# Slc44a4 – Choline transporter-like protein 4, Rattus norvegicus

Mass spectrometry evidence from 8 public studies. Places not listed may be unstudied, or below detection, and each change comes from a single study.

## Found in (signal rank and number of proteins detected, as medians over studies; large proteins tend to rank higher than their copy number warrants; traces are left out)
  urine	#870 of 1900 (1 study)
  bronchoalveolar lavage fluid	#720 of 1100 (1 study)
  prostate	#1500 of 3900 (1 study)
  kidney	#2200 of 6200 (4 studies, 1700 to 3100)
  submandibular gland	#2500 of 4700 (1 study)
  kidney tubules	#3900 of 5900 (1 study)

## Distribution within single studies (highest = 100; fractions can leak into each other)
  kidney 100

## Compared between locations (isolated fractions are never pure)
  Rattus norvegicus; lung vs kidney: quantified only in kidney (n=4)
  Rattus norvegicus; testis vs kidney: quantified only in kidney (n=4)